Mycolicibacterium smegmatis Enolase (eno)

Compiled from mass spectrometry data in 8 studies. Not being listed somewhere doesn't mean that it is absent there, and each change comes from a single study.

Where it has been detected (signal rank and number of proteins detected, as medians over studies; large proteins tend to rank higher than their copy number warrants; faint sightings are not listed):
• cultured cells | no. 36 of 2800 (7 studies, 14 to 300)

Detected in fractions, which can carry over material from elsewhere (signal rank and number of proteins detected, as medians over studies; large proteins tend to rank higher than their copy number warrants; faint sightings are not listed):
• cultured cells, ribosomes | no. 62 of 3100 (1 study)
• cultured cells, soluble fraction | no. 110 of 1600 (1 study)